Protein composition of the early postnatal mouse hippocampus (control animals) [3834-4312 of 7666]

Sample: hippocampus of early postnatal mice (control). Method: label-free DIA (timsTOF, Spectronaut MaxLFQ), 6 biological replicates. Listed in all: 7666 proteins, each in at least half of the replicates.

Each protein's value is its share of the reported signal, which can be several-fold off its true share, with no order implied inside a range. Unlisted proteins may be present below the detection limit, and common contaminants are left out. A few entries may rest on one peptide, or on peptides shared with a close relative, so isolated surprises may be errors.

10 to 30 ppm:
6030458C11Rik, UPF0489 protein C5orf22 homolog
Aaas, Aladin
Abca3, Phospholipid-transporting ATPase ABCA3
Abcg2, Broad substrate specificity ATP-binding cassette transporter ABCG2
Abhd4, (Lyso)-N-acylphosphatidylethanolamine lipase
Acan, Aggrecan core protein
Acox3, Peroxisomal acyl-coenzyme A oxidase 3
Acsl5, Long-chain-fatty-acid--CoA ligase 5
Actl6a, Actin-like protein 6A
Adcy3, Adenylate cyclase type 3
Adcy8, Adenylate cyclase type 8
Adhfe1, Hydroxyacid-oxoacid transhydrogenase, mitochondrial
Ado, 2-aminoethanethiol dioxygenase
Akap7, A-kinase anchor protein 7 isoform alpha
Akt1s1, Proline-rich AKT1 substrate 1
Aktip, AKT-interacting protein
Aldh1a2, Retinal dehydrogenase 2
Amdhd2, N-acetylglucosamine-6-phosphate deacetylase
Amt, Aminomethyltransferase, mitochondrial
Anapc4, Anaphase-promoting complex subunit 4
Ankib1, Ankyrin repeat and IBR domain-containing protein 1
Ankmy2, Ankyrin repeat and MYND domain-containing protein 2
Ankrd46, Ankyrin repeat domain-containing protein 46
Ankrd50, Ankyrin repeat domain 50
Anks1, Ankyrin repeat and SAM domain containing 1
Antkmt, Adenine nucleotide translocase lysine N-methyltransferase
Anxa4, Annexin A4
Araf, Serine/threonine-protein kinase A-Raf
Arhgap33, Rho GTPase-activating protein 33
Arhgef18, Rho guanine nucleotide exchange factor 18
Arl6, ADP-ribosylation factor-like protein 6
Armcx4, Armadillo repeat-containing, X-linked 4
Armh3, Armadillo-like helical domain-containing protein 3
Arnt2, Aryl hydrocarbon receptor nuclear translocator 2
Arsa, Arylsulfatase A
Arxes1/Arxes2, Adipocyte-related X-chromosome expressed sequence 1
Ascc3, Activating signal cointegrator 1 complex subunit 3
Atg16l1, Autophagy-related protein 16-1
B2m, Beta-2-microglobulin
B3gat3, Galactosylgalactosylxylosylprotein 3-beta-glucuronosyltransferase 3
B3glct, Beta-1,3-glucosyltransferase
B4gat1, Beta-1,4-glucuronyltransferase 1
Baalc, Brain and acute leukemia cytoplasmic protein
Bace1, Beta-secretase 1
Bag1, BAG family molecular chaperone regulator 1
Bag2, BAG family molecular chaperone regulator 2
Bag4, BAG family molecular chaperone regulator 4
Bcar1, Breast cancer anti-estrogen resistance protein 1
Bcat2, Branched-chain-amino-acid aminotransferase, mitochondrial
Bckdk, Branched-chain alpha-ketoacid dehydrogenase kinase
Bcl11b, B-cell lymphoma/leukemia 11B
Bin2, Bridging integrator 2
Bola1, BolA-like protein 1
Borcs5, BLOC-1-related complex subunit 5
Braf, Serine/threonine-protein kinase B-raf
Brap, BRCA1-associated protein
Brcc3, Lys-63-specific deubiquitinase BRCC36
Ca8, Carbonic anhydrase-related protein
Camk2n1, Calcium/calmodulin-dependent protein kinase II inhibitor 1
Carhsp1, Calcium-regulated heat stable protein 1
Cars2, Probable cysteine--tRNA ligase, mitochondrial
Cbr4, 3-oxoacyl-[acyl-carrier-protein] reductase
Ccdc25, Coiled-coil domain-containing protein 25
Ccdc9, Coiled-coil domain-containing protein 9
Ccm2, Cerebral cavernous malformations protein 2 homolog
Ccny, Cyclin-Y
Ccs, Copper chaperone for superoxide dismutase
Cd2bp2, CD2 antigen cytoplasmic tail-binding protein 2
Cd44, CD44 antigen
Cdh6, Cadherin-6
Cdk17, Cyclin-dependent kinase 17
Cdk5r2, Cyclin-dependent kinase 5 activator 2
Cdk9, Cyclin-dependent kinase 9
Cdkn1b, Cyclin-dependent kinase inhibitor 1B
Cetn2, Centrin-2
Champ1, Chromosome alignment-maintaining phosphoprotein 1
Chga, Chromogranin-A
Chmp1b2, Charged multivesicular body protein 1B2
Chmp2b, Charged multivesicular body protein 2b
Chmp5, Charged multivesicular body protein 5
Cic, Protein capicua homolog
Clcn4, H(+)/Cl(-) exchange transporter 4
Cldnd1, Claudin domain-containing protein 1
Clstn2, Calsyntenin-2
Clvs2, Clavesin-2
Cnnm2, Metal transporter CNNM2
Cnnm3, Metal transporter CNNM3
Cnnm4, Metal transporter CNNM4
Cnot7, CCR4-NOT transcription complex subunit 7
Cnr1, Cannabinoid receptor 1
Cog1, Conserved oligomeric Golgi complex subunit 1
Commd4, COMM domain-containing protein 4
Commd5, COMM domain-containing protein 5
Cops7b, COP9 signalosome complex subunit 7b
Coq5, 2-methoxy-6-polyprenyl-1,4-benzoquinol methylase, mitochondrial
Cox15, Heme A synthase COX15
Cpsf3, Cleavage and polyadenylation specificity factor subunit 3
Crip1, Cysteine-rich protein 1
Cryzl2, Quinone oxidoreductase-like protein 2
Ctbp2, C-terminal-binding protein 2
Ctsz, Cathepsin Z
Cux1, Protein CASP
Cyp2d22, Cytochrome P450
Ddx41, Probable ATP-dependent RNA helicase DDX41
Degs1, Sphingolipid delta(4)-desaturase DES1
Dgkq, Diacylglycerol kinase theta
Dhfr, Dihydrofolate reductase
Dhps, Deoxyhypusine synthase
Dis3, Exosome complex exonuclease RRP44
Dkc1, H/ACA ribonucleoprotein complex subunit DKC1
Dnajb12, DnaJ homolog subfamily B member 12
Dnajc10, DnaJ homolog subfamily C member 10
Dnajc2, DnaJ homolog subfamily C member 2
Dnajc8, DnaJ homolog subfamily C member 8
Dner, Delta and Notch-like epidermal growth factor-related receptor
Dpp9, Dipeptidyl peptidase 9
Dync2h1, Cytoplasmic dynein 2 heavy chain 1
Dync2i2, Cytoplasmic dynein 2 intermediate chain 2
Dyrk1a, Dual specificity tyrosine-phosphorylation-regulated kinase 1A
Ecsit, Evolutionarily conserved signaling intermediate in Toll pathway, mitochondrial
Elac2, Zinc phosphodiesterase ELAC protein 2
Elmo1, Engulfment and cell motility protein 1
Elp4, Elongator complex protein 4
Emc6, ER membrane protein complex subunit 6
Enpp2, Autotaxin
Enpp5, Ectonucleotide pyrophosphatase/phosphodiesterase family member 5
Epha7, Ephrin type-A receptor 7
Ephb1, Ephrin type-B receptor 1
Erap1, Endoplasmic reticulum aminopeptidase 1
Ergic3, Endoplasmic reticulum-Golgi intermediate compartment protein 3
Faap100, Fanconi anemia core complex-associated protein 100
Faim, Fas apoptotic inhibitory molecule 1
Fam20b, Glycosaminoglycan xylosylkinase
Far1, Fatty acyl-CoA reductase 1
Fbxl20, F-box/LRR-repeat protein 20
Fbxo3, F-box only protein 3
Fbxo42, F-box only protein 42
Fdx2, Ferredoxin-2, mitochondrial
Ferry3, FERRY endosomal RAB5 effector complex subunit 3
Fez1, Fasciculation and elongation protein zeta-1
Fkbp5, Peptidyl-prolyl cis-trans isomerase FKBP5
Fmo1, Flavin-containing monooxygenase 1
Folh1, Glutamate carboxypeptidase 2
Fryl, FRY-like transcription coactivator
Fut8, Alpha-(1,6)-fucosyltransferase
Galk2, N-acetylgalactosamine kinase
Galnt16, Polypeptide N-acetylgalactosaminyltransferase 16
Galnt17, Polypeptide N-acetylgalactosaminyltransferase 17
Get1, Guided entry of tail-anchored proteins factor 1
Gfra1, GDNF family receptor alpha-1
Glmn, Glomulin
Golga5, Golgin subfamily A member 5
Golga7, Golgin subfamily A member 7
Gpc5, Glypican-5
Gpr37l1, G-protein coupled receptor 37-like 1
Gprc5b, G-protein coupled receptor family C group 5 member B
Gpt, Alanine aminotransferase 1
Gpx7, Glutathione peroxidase 7
Gramd1a, Protein Aster-A
Grik2, Glutamate receptor ionotropic, kainate 2
Grk3, G protein-coupled receptor kinase 3
Gstm7, Glutathione transferase
Gstz1, Maleylacetoacetate isomerase
Gtf2f2, General transcription factor IIF subunit 2
Gys1, Glycogen [starch] synthase, muscle
H13, Histocompatibility 13
Hax1, HCLS1-associated protein X-1
Hcn1, Potassium/sodium hyperpolarization-activated cyclic nucleotide-gated channel 1
Hcn2, Potassium/sodium hyperpolarization-activated cyclic nucleotide-gated channel 2
Hdac5, Histone deacetylase 5
Hemk2, Methyltransferase HEMK2
Hexim1, Protein HEXIM1
Hgh1, Protein HGH1 homolog
Hmg20a, High mobility group protein 20A
Hmgn5, High mobility group nucleosome-binding domain-containing protein 5
Hook1, Protein Hook homolog 1
Hs1bp3, HCLS1-binding protein 3
Hsd17b7, 3-keto-steroid reductase/17-beta-hydroxysteroid dehydrogenase 7
Iap, IgE-binding protein
Iba57, Iron-sulfur cluster assembly factor IBA57, mitochondrial
Ier3ip1, Immediate early response 3-interacting protein 1
Il1rap, Interleukin-1 receptor accessory protein
Inpp5a, Inositol polyphosphate-5-phosphatase A
Insr, Insulin receptor
Ipcef1, Interactor protein for cytohesin exchange factors 1
Iqcb1, IQ calmodulin-binding motif-containing protein 1
Irf2bp1, Interferon regulatory factor 2-binding protein 1
Irgm1, Immunity-related GTPase family M protein 1
Isg15, Ubiquitin-like protein ISG15
Itga1, Integrin alpha-1
Jakmip2, Janus kinase and microtubule-interacting protein 2
Jakmip3, Janus kinase and microtubule-interacting protein 3
Jph4, Junctophilin-4
Jpt2, Jupiter microtubule associated homolog 2
Kcna4, Potassium voltage-gated channel subfamily A member 4
Klc4, Kinesin light chain 4
Klhl9, Kelch-like protein 9
Kyat3, Kynurenine--oxoglutarate transaminase 3
Ldah, Lipid droplet-associated hydrolase
Lemd2, LEM domain-containing protein 2
Lgmn, Legumain
Lima1, LIM domain and actin-binding protein 1
Lims1, LIM and senescent cell antigen-like-containing domain protein 1
Lpcat4, Lysophospholipid acyltransferase LPCAT4
Lpgat1, Acyl-CoA:lysophosphatidylglycerol acyltransferase 1
Lpin2, Phosphatidate phosphatase LPIN2
Lrfn2, Leucine-rich repeat and fibronectin type-III domain-containing protein 2
Lrfn3, Leucine-rich repeat and fibronectin type-III domain-containing protein 3
Lrp4, Low-density lipoprotein receptor-related protein 4
Lrrfip2, Leucine-rich repeat flightless-interacting protein 2
Lrrtm1, Leucine-rich repeat transmembrane neuronal protein 1
Lsm14a, Protein LSM14 homolog A
Lsm14b, Protein LSM14 homolog B
Lsm8, U6 snRNA-associated Sm-like protein LSm8
Ly6e, Lymphocyte antigen 6E
Macrod1, ADP-ribose glycohydrolase MACROD1
Maged1, Melanoma-associated antigen D1
Magi3, Membrane-associated guanylate kinase, WW and PDZ domain-containing protein 3
Map3k4, Mitogen-activated protein kinase kinase kinase 4
Map3k5, Mitogen-activated protein kinase kinase kinase 5
Map6d1, MAP6 domain-containing protein 1
Mavs, Mitochondrial antiviral-signaling protein
Mbd3, Methyl-CpG-binding domain protein 3
Mbnl2, Muscleblind-like protein 2
Mboat7, Membrane-bound acylglycerophosphatidylinositol O-acyltransferase MBOAT7
Mdga1, MAM domain-containing glycosylphosphatidylinositol anchor protein 1
Mef2a, Myocyte-specific enhancer factor 2A
Mical1, [F-actin]-monooxygenase MICAL1
Mlip, Muscular LMNA-interacting protein
Mmp17, Matrix metalloproteinase-17
Mocs2, Molybdopterin synthase sulfur carrier subunit
Mocs3, Adenylyltransferase and sulfurtransferase MOCS3
Morn4, MORN repeat-containing protein 4
Mospd2, Motile sperm domain-containing protein 2
Mpc1, Mitochondrial pyruvate carrier 1
Mpdu1, Mannose-P-dolichol utilization defect 1 protein
Mpped1, Metallophosphoesterase domain-containing protein 1
Mrpl1, Large ribosomal subunit protein uL1m
Mrpl10, Large ribosomal subunit protein uL10m
Mrpl17, Large ribosomal subunit protein bL17m
Mrpl19, Large ribosomal subunit protein bL19m
Mrpl21, Large ribosomal subunit protein bL21m
Mrpl27, Large ribosomal subunit protein bL27m
Mrpl3, Large ribosomal subunit protein uL3m
Mrpl40, Large ribosomal subunit protein mL40
Mrps15, Small ribosomal subunit protein uS15m
Mrps2, Small ribosomal subunit protein uS2m
Mrps35, Small ribosomal subunit protein mS35
Msi1, RNA-binding protein Musashi homolog 1
Mtnd4, NADH-ubiquinone oxidoreductase chain 4
Mvb12b, Multivesicular body subunit 12B
Naa20, N-alpha-acetyltransferase 20
Naprt, Nicotinate phosphoribosyltransferase
Nars2, Asparaginyl-tRNA synthetase
Ncor2, Nuclear receptor corepressor 2
Nectin2, Nectin-2
Nek7, Serine/threonine-protein kinase Nek7
Nes, Nestin
Neto2, Neuropilin and tolloid-like protein 2
Nfia, Nuclear factor 1 A-type
Nhlrc2, NHL repeat-containing protein 2
Nipbl, Nipped-B-like protein
Nlgn4l, Neuroligin 4-like
Nme3, Nucleoside diphosphate kinase 3
Nol3, Nucleolar protein 3
Npdc1, Neural proliferation differentiation and control protein 1
Nr2f1, COUP transcription factor 1
Nrn1, Neuritin
Nt5c1a, Cytosolic 5'-nucleotidase 1A
Nt5m, 5'(3')-deoxyribonucleotidase, mitochondrial
Ntng1, Netrin-G1
Nudt4, Diphosphoinositol polyphosphate phosphohydrolase 2
Nup50, Nuclear pore complex protein Nup50
Nyap2, Neuronal tyrosine-phosphorylated phosphoinositide-3-kinase adapter 2
Ogfrl1, Opioid growth factor receptor-like protein 1
Ophn1, Oligophrenin-1
Osbpl10, Oxysterol-binding protein-related protein 10
Osbpl9, Oxysterol-binding protein-related protein 9
Otud4, OTU domain-containing protein 4
Otulin, Ubiquitin thioesterase otulin
Padi2, Protein-arginine deiminase type-2
Paf1, RNA polymerase II-associated factor 1 homolog
Pals1, Protein PALS1
Panx1, Pannexin-1
Pbxip1, Pre-B-cell leukemia transcription factor-interacting protein 1
Pcdha12, Protocadherin alpha 12
Pcna, Proliferating cell nuclear antigen
Pcsk2, Neuroendocrine convertase 2
Pcyt1b, Choline-phosphate cytidylyltransferase B
Pdcl, Phosducin-like protein
Pde10a, cAMP and cAMP-inhibited cGMP 3',5'-cyclic phosphodiesterase 10A
Pdzd8, PDZ domain-containing protein 8
Peg3, Paternally-expressed gene 3 protein
Pfkfb2, 6-phosphofructo-2-kinase
Pigk, GPI-anchor transamidase
Pih1d1, PIH1 domain-containing protein 1
Pik3c2a, Phosphatidylinositol 4-phosphate 3-kinase C2 domain-containing subunit alpha
Pik3ca, Phosphatidylinositol 4,5-bisphosphate 3-kinase catalytic subunit alpha isoform
Pik3cb, Phosphatidylinositol 4,5-bisphosphate 3-kinase catalytic subunit beta isoform
Pik3r2, Phosphatidylinositol 3-kinase regulatory subunit beta
Pithd1, PITH domain-containing protein 1
Pitpnm3, Membrane-associated phosphatidylinositol transfer protein 3
Pla2g7, Platelet-activating factor acetylhydrolase
Plekhg5, Pleckstrin homology domain-containing family G member 5
Plppr1, Phospholipid phosphatase-related protein type 1
Pmvk, Phosphomevalonate kinase
Poglut1, Protein O-glucosyltransferase 1
Pogz, Pogo transposable element with ZNF domain
Poldip3, Polymerase delta-interacting protein 3
Polr2c, DNA-directed RNA polymerase II subunit RPB3
Polr2h, DNA-directed RNA polymerases I, II, and III subunit RPABC3
Ppfia1, Ppfia1 protein
Ppic, Peptidyl-prolyl cis-trans isomerase C
Ppp1r16a, Protein phosphatase 1 regulatory subunit 16A
Ppp1r18, Phostensin
Ppp4r1, Serine/threonine-protein phosphatase 4 regulatory subunit 1
Ppp4r2, Serine/threonine-protein phosphatase 4 regulatory subunit 2
Ppp4r4, Serine/threonine-protein phosphatase 4 regulatory subunit 4
Pptc7, Protein phosphatase PTC7 homolog
Prkci, Protein kinase C iota type
Prp4k, Serine/threonine-protein kinase PRP4 homolog
Prpf3, U4/U6 small nuclear ribonucleoprotein Prp3
Prrc1, Protein PRRC1
Psd2, PH and SEC7 domain-containing protein 2
Psmf1, Proteasome inhibitor PI31 subunit
Ptgr3, Prostaglandin reductase-3
Ptn, Pleiotrophin
Ptprn, Receptor-type tyrosine-protein phosphatase-like N
Ptprt, Receptor-type tyrosine-protein phosphatase T
Pym1, Partner of Y14 and mago
Qtrt1, Queuine tRNA-ribosyltransferase catalytic subunit 1
Rab15, Ras-related protein Rab-15
Rab27b, Ras-related protein Rab-27B
Rab8a, Ras-related protein Rab-8A
Rabepk, Rab9 effector protein with kelch motifs
Rabif, Guanine nucleotide exchange factor MSS4
Rabl2, Rab-like protein 2A
Ralyl, RNA-binding Raly-like protein
Ranbp10, Ran-binding protein 10
Rap2c, Ras-related protein Rap-2c
Rasgrp1, RAS guanyl-releasing protein 1
Raver1, Ribonucleoprotein PTB-binding 1
Rbfox3, RNA binding protein fox-1 homolog 3
Rbm22, Pre-mRNA-splicing factor RBM22
Rbm5, RNA-binding protein 5
Retreg2, Reticulophagy regulator 2
Rims2, Regulating synaptic membrane exocytosis protein 2
Rims4, Regulating synaptic membrane exocytosis protein 4
Rit2, GTP-binding protein Rit2
Rnf11, RING finger protein 11
Rnf123, E3 ubiquitin-protein ligase RNF123
Rnf141, RING finger protein 141
Rnf25, E3 ubiquitin-protein ligase RNF25
Rnf31, E3 ubiquitin-protein ligase RNF31
Rpa2, Replication protein A 32 kDa subunit
Rpl29, Large ribosomal subunit protein eL29
Rpl37a, Large ribosomal subunit protein eL43
Rplp1, Large ribosomal subunit protein P1
Rps28, Small ribosomal subunit protein eS28
Rps6ka2, Ribosomal protein S6 kinase alpha-2
Rundc3b, RUN domain-containing protein 3B
S1pr1, Sphingosine 1-phosphate receptor 1
Satb1, DNA-binding protein SATB1
Sbf2, Myotubularin-related protein 13
Scaf8, SR-related and CTD-associated factor 8
Sco2, Protein SCO2 homolog, mitochondrial
Sec14l1, SEC14-like protein 1
Sec61a1, Protein transport protein Sec61 subunit alpha isoform 1
Selenoo, Protein adenylyltransferase SelO, mitochondrial
Sf3b5, Splicing factor 3B subunit 5
Sf3b6, Splicing factor 3B subunit 6
Sgpl1, Sphingosine-1-phosphate lyase 1
Shisa9, Protein shisa-9
Skic3, Superkiller complex protein 3
Slc1a1, Excitatory amino acid transporter 3
Slc22a17, Solute carrier family 22 member 17
Slc30a9, Proton-coupled zinc antiporter SLC30A9, mitochondrial
Slc39a12, Zinc transporter ZIP12
Slc39a6, Zinc transporter ZIP6
Slc44a2, Choline transporter-like protein 2
Slc6a7, Sodium-dependent proline transporter
Slc9a6, Sodium/hydrogen exchanger 6
Slitrk2, SLIT and NTRK-like protein 2
Slitrk3, SLIT and NTRK-like protein 3
Slitrk4, SLIT and NTRK-like protein 4
Slitrk5, SLIT and NTRK-like protein 5
Smarcb1, SWI/SNF-related matrix-associated actin-dependent regulator of chromatin subfamily B member 1
Smarcd3, SWI/SNF-related matrix-associated actin-dependent regulator of chromatin subfamily D member 3
Smarce1, SWI/SNF-related matrix-associated actin-dependent regulator of chromatin subfamily E member 1
Smpd1, Sphingomyelin phosphodiesterase
Snapin, SNARE-associated protein Snapin
Snrpc, U1 small nuclear ribonucleoprotein C
Snx13, Sorting nexin-13
Snx20, Sorting nexin-20
Spg21, Maspardin
Spin1, Spindlin-1
Spock1, Sparc/osteonectin, cwcv and kazal-like domains proteoglycan 1
Srp9, Signal recognition particle 9 kDa protein
Srpk1, SRSF protein kinase 1
Srsf11, Serine and arginine-rich-splicing factor 11
Ssbp1, Single-stranded DNA-binding protein
Ssbp2/Ssbp3, Single-stranded DNA-binding protein 2
Ssu72, RNA polymerase II subunit A C-terminal domain phosphatase SSU72
Stat3, Signal transducer and activator of transcription 3
Stim2, Stromal interaction molecule 2
Stmn4, Stathmin-4
Stx17, Syntaxin-17
Sun1, SUN domain-containing protein 1
Swap70, Switch-associated protein 70
Synj2bp, Synaptojanin-2-binding protein
Syt13, Synaptotagmin-13
Syt17, Synaptotagmin-17
Tagln, Transgelin
Taok3, Serine/threonine-protein kinase TAO3
Tbc1d23, TBC1 domain family member 23
Tbc1d5, TBC1 domain family member 5
Tbr1, T-box brain protein 1
Tcaf1, TRPM8 channel-associated factor 1
Tcf4, Transcription factor 4
Tecpr2, Tectonin beta-propeller repeat-containing 2
Tex10, Testis-expressed protein 10
Tgfbrap1, Transforming growth factor-beta receptor-associated protein 1
Tgm2, Protein-glutamine gamma-glutamyltransferase 2
Thoc1, THO complex subunit 1
Tial1, Nucleolysin TIAR
Tiam2, Rho guanine nucleotide exchange factor TIAM2
Timm22, Mitochondrial import inner membrane translocase subunit Tim22
Timm23, Mitochondrial import inner membrane translocase subunit Tim23
Tk2, Thymidine kinase 2, mitochondrial
Tktl1, Transketolase-like protein 1
Tle5, TLE family member 5
Tmcc2, Transmembrane and coiled-coil domains protein 2
Tmem14c, Transmembrane protein 14C
Tmem163, Transmembrane protein 163
Tmod1, Tropomodulin-1
Tmod3, Tropomodulin-3
Tnrc6b, Trinucleotide repeat-containing gene 6B protein
Tns1, Tensin 1
Tomm20, Mitochondrial import receptor subunit TOM20 homolog
Tomm40l, Mitochondrial import receptor subunit TOM40B
Top3b, DNA topoisomerase 3-beta-1
Tprkb, EKC/KEOPS complex subunit Tprkb
Trappc13, Trafficking protein particle complex subunit 13
Trappc14, Trafficking protein particle complex subunit 14
Trappc2, Trafficking protein particle complex subunit 2
Trappc2l, Trafficking protein particle complex subunit 2-like protein
Trpm3, Transient receptor potential cation channel subfamily M member 3
Trrap, Transformation/transcription domain-associated protein
Tspan9, Tetraspanin-9
Ttbk1, Tau-tubulin kinase 1
Ttc19, Tetratricopeptide repeat protein 19, mitochondrial
Tuba3a, Tubulin alpha-3 chain
Ube2d1, Ubiquitin-conjugating enzyme E2 D1
Ube3b, Ubiquitin-protein ligase E3B
Ubl5, Ubiquitin-like protein 5
Uck1, Uridine-cytidine kinase 1
Ufsp2, Ufm1-specific protease 2
Uhrf1bp1, UHRF1 (ICBP90)-binding protein 1
Unc5a, Netrin receptor UNC5A
Unc5c, Netrin receptor UNC5C
Uprt, Uracil phosphoribosyltransferase homolog
Usp25, Ubiquitin carboxyl-terminal hydrolase 25
Vamp7, Vesicle-associated membrane protein 7
Vangl2, Vang-like protein 2
Vash1, Tubulinyl-Tyr carboxypeptidase 1
Vkorc1l1, Vitamin K epoxide reductase complex subunit 1-like protein 1
Vps41, Vacuolar protein sorting-associated protein 41 homolog
Wdr45, WD repeat domain phosphoinositide-interacting protein 4
Wdr59, GATOR2 complex protein WDR59
Wdr81, WD repeat-containing protein 81
Wipf2, WAS/WASL-interacting protein family member 2
Wwc1, Protein KIBRA
Wwp1, NEDD4-like E3 ubiquitin-protein ligase WWP1
Ybx3, Y-box-binding protein 3
Zbtb20, Zinc finger and BTB domain-containing protein 20
Zc3h15, Zinc finger CCCH domain-containing protein 15
Zmiz1, Zinc finger MIZ domain-containing protein 1
Zpr1, Zinc finger protein ZPR1
Zswim8, Zinc finger SWIM domain-containing protein 8